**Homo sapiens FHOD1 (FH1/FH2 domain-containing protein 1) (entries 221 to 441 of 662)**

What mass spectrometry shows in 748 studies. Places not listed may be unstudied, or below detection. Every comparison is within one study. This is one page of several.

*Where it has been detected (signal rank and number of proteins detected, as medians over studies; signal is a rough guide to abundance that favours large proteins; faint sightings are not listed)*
- iPS cells | no. 2600 of 7100 (2 studies, 2500 to 2800)
- Panc 10.05 cells | no. 2300 of 5500 (1 study)
- VL-17A cells | no. 2500 of 6100 (1 study)
- SNU-387 cells | no. 2500 of 6300 (2 studies, 2300 to 2700)
- EGI-1 cells | no. 2400 of 5800 (1 study)
- skin fibroblasts | no. 2000 of 4100 (7 studies, 300 to 2800)
- CaOV3 cells | no. 2300 of 5000 (1 study)
- SK-MEL-2 cells | no. 2600 of 6600 (1 study)
- embryonic stem cells | no. 2800 of 8000 (4 studies, 1900 to 3500)
- T-REx-293 cells | no. 2700 of 7100 (2 studies, 2600 to 2700)
- coronary artery endothelial cells | no. 2200 of 4800 (1 study)
- SK-HEP-1 cells | no. 1900 of 3600 (1 study)
- HFFF-TERT fibroblasts (Homo sapiens with human cytomegalovirus) | no. 2400 of 5800 (1 study)
- NCI-H292 cells | no. 2500 of 6000 (1 study)
- acute myeloid leukemia cells | no. 2100 of 4300 (1 study)
- 143B cells | no. 2200 of 4500 (1 study)
- T cells | no. 2200 of 4400 (5 studies, 1500 to 2600)
- OPM-2 cells | no. 2900 of 8100 (1 study)
- fibroblasts (Homo sapiens with Human betaherpesvirus 5) | no. 2700 of 6900 (1 study)
- MCF7 and T47D cells | no. 2800 of 7400 (1 study)
- OE33 cells | no. 2400 of 5500 (1 study)
- hESC-derived organoids | no. 2800 of 7200 (1 study)
- N/TERT keratinocytes | no. 2300 of 4700 (1 study)
- C1R cells | no. 1600 of 2200 (1 study)
- melanoma | no. 2800 of 7400 (2 studies, 1500 to 4200)
- HPNE cells | no. 2300 of 4900 (1 study)
- LM3 cells | no. 2400 of 5300 (1 study)
- HEK293T cells | no. 2500 of 5800 (34 studies, middle half 2200 to 3000)
- liver spheroids | no. 2600 of 5900 (1 study)
- ACHN cells | no. 2000 of 3400 (1 study)
- A673 cells | no. 2600 of 5900 (2 studies, 1500 to 3700)
- HT-1080 cells | no. 2400 of 5000 (5 studies, 1200 to 2800)
- mature monocyte-derived dendritic cells | no. 2100 of 3800 (1 study)
- MCF-7 cells | no. 2800 of 6900 (15 studies, middle half 1500 to 3400)
- meibomian gland carcinoma cells | no. 2100 of 3800 (1 study)
- limbal epithelial stem cells | no. 2200 of 4100 (1 study)
- skull bone marrow | no. 2300 of 4300 (1 study)
- ECRF24 cells | no. 2000 of 3300 (1 study)
- SW1990 cells | no. 2900 of 7000 (1 study)
- OCI-AML5 cells | no. 2700 of 5900 (1 study)
- embryoid bodies | no. 3000 of 7200 (1 study)
- pancreatic cancer cells | no. 2900 of 7000 (2 studies, 2600 to 3300)
- HepG2 cells | no. 3000 of 7400 (14 studies, middle half 2700 to 3800)
- lung adenocarcinoma cells | no. 3000 of 7100 (2 studies, 2900 to 3000)
- RPMI-8226 cells | no. 2800 of 6200 (2 studies, 2100 to 3400)
- iPSC-derived cardioids | no. 2400 of 4600 (1 study)
- metastatic pancreatic ductal adenocarcinoma tumor | no. 3000 of 7000 (1 study)
- Ewing sarcoma cells | no. 3000 of 7300 (1 study)
- Caki-1 cells | no. 2000 of 3400 (1 study)
- ES-2 cells | no. 2500 of 4800 (1 study)
- H1792 cells | no. 1900 of 2900 (1 study)
- GP2d cells | no. 2800 of 6200 (1 study)
- granulosa cells | no. 2400 of 4600 (3 studies, 1700 to 3000)
- MRC-5 cells | no. 2100 of 3500 (3 studies, 84 to 2400)
- induced regulatory T cells | no. 2100 of 3500 (1 study)
- A549-ACE2 cells (Homo sapiens with Severe acute respiratory syndrome coronavirus 2) | no. 2700 of 5700 (3 studies, 1500 to 3500)
- CD4+CCR6+ T cells | no. 2500 of 5000 (1 study)
- keratinocytes | no. 2400 of 4600 (2 studies, 1800 to 3000)
- MV4-11 cells | no. 2900 of 6300 (6 studies, 1600 to 4100)
- BT-474 cells | no. 2700 of 5800 (4 studies, 1500 to 2900)
- SNU-C5 cells (Homo sapiens with Escherichia coli) | no. 3400 of 9100 (1 study)
- EOL-1 cells | no. 2800 of 5900 (1 study)
- olfactory neuroepithelial cells | no. 2000 of 2900 (1 study)
- CHME3 cells | no. 2200 of 3800 (1 study)
- A549-ACE2 cells | no. 2700 of 5700 (3 studies, 1600 to 3600)
- HEK293T cells (Homo sapiens with Severe acute respiratory syndrome coronavirus 2) | no. 2600 of 5200 (1 study)
- SK-N-BE(2) cells | no. 3000 of 6800 (2 studies, 2800 to 3200)
- A549-hACE2 cells | no. 3000 of 6700 (1 study)
- OVCAR-8 cells | no. 2900 of 6300 (2 studies, 1700 to 4100)
- trophoblast stem cells | no. 2600 of 5200 (2 studies, 1700 to 3600)
- H1975 cells | no. 2000 of 3000 (1 study)
- A549-hACE2 cells (Homo sapiens with Severe acute respiratory syndrome coronavirus 2) | no. 3000 of 6700 (1 study)
- tumor | no. 2900 of 6200 (1 study)
- QBI-293 cells | no. 3100 of 7000 (1 study)
- HEL cells | no. 2700 of 5500 (1 study)
- H9 embryonic stem cells | no. 2500 of 4600 (1 study)
- activated CD4+ T cells | no. 2200 of 3400 (1 study)
- LN-229 cells | no. 2000 of 2900 (1 study)
- subcutaneous adipose tissue | no. 2300 of 3900 (3 studies, 960 to 3700)
- SK-N-SH cells (Homo sapiens with Severe acute respiratory syndrome coronavirus 2) | no. 2600 of 4600 (1 study)
- valve interstitial cells | no. 3300 of 7600 (1 study)
- adrenal gland | no. 3100 of 6900 (2 studies, 2600 to 3600)
- Flp-In 293 cells | no. 3300 of 7700 (1 study)
- leukemic stem/progenitor cells | no. 3400 of 7800 (1 study)
- monocyte-derived mature dendritic cells | no. 2400 of 3900 (1 study)
- HEK293 cells | no. 3200 of 7100 (28 studies, middle half 2800 to 3700)
- Hs 578T cells | no. 2900 of 5600 (2 studies, 2300 to 3400)
- breast | no. 3100 of 6600 (2 studies, 2600 to 3600)
- A1847 cells | no. 2500 of 4400 (1 study)
- BLM cells | no. 3400 of 7700 (1 study)
- lung tumor | no. 2900 of 5700 (4 studies, 2100 to 3400)
- peripheral blood leukemia cells | no. 2900 of 5700 (2 studies, 2600 to 3300)
- HCT116 cells | no. 3200 of 6700 (15 studies, middle half 2500 to 3800)
- myoblasts | no. 2200 of 3400 (1 study)
- myoblasts (Homo sapiens with Zika virus) | no. 2200 of 3300 (1 study)
- SK-MEL-239 cells | no. 2700 of 4700 (1 study)
- SNU-C5 cells | no. 3500 of 8000 (1 study)
- HT-29 cells | no. 3600 of 8300 (4 studies, 2500 to 5000)
- temporal artery | no. 2500 of 4200 (1 study)
- A431 cells | no. 3500 of 7900 (1 study)
- 293T cells (Homo sapiens with Severe acute respiratory syndrome coronavirus 2) | no. 3400 of 7600 (1 study)
- induced pluripotent stem cells | no. 3500 of 7800 (13 studies, middle half 3100 to 3900)
- HaCaT cells | no. 3600 of 8400 (3 studies, 2200 to 4100)
- OCI-AML3 cells | no. 3100 of 6000 (1 study)
- 293T cells | no. 3400 of 7600 (1 study)
- mobilized peripheral blood CD34+ cells | no. 3600 of 8300 (1 study)
- Mono-Mac-6 cells | no. 3100 of 6000 (1 study)
- monocyte-derived mature dendritic cells (Homo sapiens with Human alphaherpesvirus 2) | no. 2500 of 3900 (1 study)
- monocyte-derived mature dendritic cells (Homo sapiens with Human alphaherpesvirus 1) | no. 2500 of 3900 (1 study)
- LX-2 cells | no. 3400 of 7300 (2 studies, 3000 to 3800)
- CD8+ CAR-T cells | no. 3200 of 6400 (1 study)
- COR-L24 cells | no. 3700 of 8500 (1 study)
- HAP1 cells | no. 3400 of 7100 (9 studies, middle half 3200 to 3900)
- Expi293F cells | no. 2400 of 3400 (1 study)
- proximal tubular epithelial cells | no. 3200 of 6400 (1 study)
- mature monocyte-derived dendritic cells (Homo sapiens with human herpesvirus 2) | no. 2500 of 3800 (1 study)
- blastocyst | no. 3100 of 5800 (1 study)
- liver | no. 3300 of 6500 (2 studies, 3000 to 3600)
- iPSC-derived cardiomyocyte differentiation culture | no. 2700 of 4400 (1 study)
- cholangiocytes | no. 3600 of 7500 (1 study)
- AC16 cells (Homo sapiens with Severe acute respiratory syndrome coronavirus 2) | no. 2700 of 4400 (1 study)
- MM6 cells | no. 3200 of 5900 (1 study)
- hepatic stellate cells | no. 3300 of 6400 (1 study)
- SKOV3-IP1 cells | no. 3300 of 6300 (1 study)
- HLE-B3 cells | no. 2900 of 4600 (1 study)
- bronchial epithelial cells (Homo sapiens with Severe acute respiratory syndrome coronavirus 2) | no. 3100 of 5400 (1 study)
- pancreatic islets | no. 2900 of 4700 (1 study)
- SNU-423 cells | no. 3500 of 6600 (1 study)
- ChiPS4 cells | no. 2700 of 3900 (1 study)
- MEL202 R625G-DEG cells | no. 3800 of 7900 (1 study)
- SCaBER cells | no. 3200 of 5400 (1 study)
- A2780 cells | no. 3700 of 7300 (3 studies, 2200 to 3700)
- NT2-D1 cells | no. 3000 of 4800 (1 study)
- pancreatic stellate cells | no. 2800 of 4200 (1 study)
- MIA PaCa-2 cells | no. 3400 of 6100 (8 studies, middle half 3100 to 3700)
- luminal progenitor cells | no. 3300 of 5800 (1 study)
- THP-1 cells (Homo sapiens with Semliki Forest virus) | no. 3100 of 4900 (1 study)
- blood neutrophils | no. 3100 of 5000 (1 study)
- ML-2 cells | no. 3300 of 5800 (1 study)
- bronchial epithelial cells | no. 3200 of 5500 (1 study)
- AGS cells | no. 3200 of 5300 (3 studies, 2800 to 3600)
- gastric cancer cell lines | no. 3800 of 7500 (1 study)
- LPS141 cells | no. 3600 of 6600 (1 study)
- SIG-M5 cells | no. 3400 of 5800 (1 study)
- IMR-90 cells | no. 3900 of 7500 (1 study)
- DLD-1 cells | no. 4200 of 8900 (3 studies, 3500 to 4800)
- SW620 cells | no. 3700 of 6800 (3 studies, 3300 to 4600)
- pancreatic neuroendocrine neoplasm | no. 3800 of 7000 (1 study)
- iPSC-derived cardiac cells | no. 3700 of 6800 (1 study)
- myotubes | no. 3100 of 4800 (1 study)
- 22Rv1 cells | no. 3600 of 6200 (2 studies, 3000 to 4100)
- KM12 cells | no. 3700 of 6700 (1 study)
- SU.86.86 cells | no. 4000 of 7900 (1 study)
- HEK293A cells | no. 3000 of 4400 (1 study)
- bronchial epithelial cells (Homo sapiens with Severe acute respiratory syndrome-related coronavirus) | no. 3400 of 5400 (1 study)
- prostate cancer organoids | no. 3900 of 7100 (1 study)
- bone marrow plasma cells | no. 3600 of 5900 (1 study)
- OVCAR-3 cells | no. 4300 of 8700 (2 studies)
- MelJuSo cells | no. 3300 of 5000 (2 studies, 2300 to 4200)
- Calu-3 cells | no. 4000 of 7400 (1 study)
- A549 cells (Homo sapiens with Human adenovirus C serotype 5) | no. 3500 of 5600 (1 study)
- LNCaP cells | no. 3700 of 6400 (4 studies, 2700 to 4300)
- colorectal cancer organoids | no. 3700 of 6300 (2 studies, 3000 to 4400)
- SEM cells | no. 4200 of 8100 (1 study)
- Calu-3 cells (Homo sapiens with Severe acute respiratory syndrome coronavirus 2) | no. 4000 of 7400 (2 studies, 3700 to 4400)
- Caco-2 cells (Homo sapiens with Severe acute respiratory syndrome coronavirus 2) | no. 3400 of 5200 (3 studies, 1700 to 3400)
- patient-derived tumoroids | no. 3900 of 6600 (1 study)
- EBC-1 cells | no. 4000 of 7100 (1 study)
- kidney tubulointerstitium | no. 3900 of 6800 (1 study)
- LS174T cells | no. 3700 of 6000 (1 study)
- BE(2)-C cells | no. 4200 of 7400 (1 study)
- Jurkat cells | no. 4000 of 6800 (7 studies, 2300 to 4800)
- KYSE-270 cells | no. 4400 of 8300 (1 study)
- liver metastasis | no. 4100 of 7000 (1 study)
- tumor pericytes | no. 3600 of 5600 (1 study)
- Hep3B2.1-7 cells | no. 4000 of 6600 (1 study)
- SK-OV-3 cells | no. 3400 of 4900 (1 study)
- BT-549 cells | no. 4100 of 7000 (3 studies, 2700 to 4100)
- A549-ACE2 cells (Homo sapiens with Severe acute respiratory syndrome-related coronavirus) | no. 3700 of 5700 (1 study)
- pelvis | no. 3600 of 5400 (1 study)
- Huh7 cells (Homo sapiens with Severe acute respiratory syndrome coronavirus 2) | no. 4300 of 7600 (1 study)
- Huh7 cells | no. 4200 of 7400 (4 studies, 3200 to 4700)
- JeKo-1 cells | no. 3700 of 5500 (1 study)
- RCC4 cells | no. 3900 of 6300 (1 study)
- TT cells | no. 4500 of 8100 (1 study)
- colon cancer cells | no. 3900 of 6100 (1 study)
- peripheral blood AML blasts | no. 3700 of 5500 (1 study)
- MNT-1 cells | no. 3800 of 5800 (2 studies, 2200 to 5500)
- HCT-15 cells | no. 3700 of 5400 (1 study)
- PNT1A cells | no. 3700 of 5300 (1 study)
- kidney | no. 4100 of 6400 (1 study)
- glioma stem cells | no. 4700 of 8500 (2 studies, 3100 to 6400)
- intestinal epithelial cell monolayers | no. 3800 of 5500 (1 study)
- KM12SM cells | no. 4200 of 6700 (1 study)
- stem cell-derived cerebral organoids | no. 3800 of 5600 (1 study)
- jejunal enterocytes | no. 4100 of 6200 (1 study)
- organotypic epidermis | no. 4300 of 6700 (1 study)
- kidney cortex | no. 4300 of 6200 (1 study)
- trophectoderm-like cells | no. 5100 of 8600 (1 study)
- skin organoid epidermis | no. 4600 of 7100 (1 study)
- prostate cancer cells | no. 5400 of 9600 (1 study)
- DAOY cells | no. 4600 of 7000 (1 study)
- LNCaP AI cells | no. 4600 of 6700 (1 study)
- articular chondrocytes | no. 4700 of 7200 (1 study)
- KCNR cells | no. 5200 of 8700 (1 study)
- colorectal tumor | no. 5100 of 8000 (2 studies, 4100 to 6000)
- PANC-1 cells | no. 5200 of 8400 (3 studies, 3700 to 5900)
- SW480 cells | no. 4900 of 7400 (6 studies, 3000 to 5700)
- MAST109 cells | no. 5400 of 8700 (1 study)
- OV231 cells | no. 4900 of 7200 (1 study)
- Mast97 cells | no. 5400 of 8700 (1 study)
- mammary xenograft tumor (Homo sapiens with Mus musculus) | no. 5300 of 8100 (1 study)
- iPSC-derived cardiomyocytes | no. 6200 of 11000 (1 study)
- Merkel cell carcinoma xenograft tumor (Homo sapiens with Mus musculus) | no. 6200 of 11000 (1 study)
- D283 Med cells | no. 5900 of 9600 (1 study)

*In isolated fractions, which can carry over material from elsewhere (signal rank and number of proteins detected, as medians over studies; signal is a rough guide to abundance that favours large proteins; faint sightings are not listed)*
- blood plasma, depleted of abundant proteins | no. 330 of 3100 (2 studies, 300 to 350)
- platelets, extracellular vesicles | no. 170 of 810 (1 study)
- K562 cells, NP-40-soluble fraction | no. 480 of 5400 (1 study)
- platelets, secretome | no. 380 of 1900 (1 study)
- skeletal muscle, mitochondria-enriched fraction | no. 290 of 1100 (1 study)
- fibroblasts, culture medium | no. 320 of 1300 (1 study)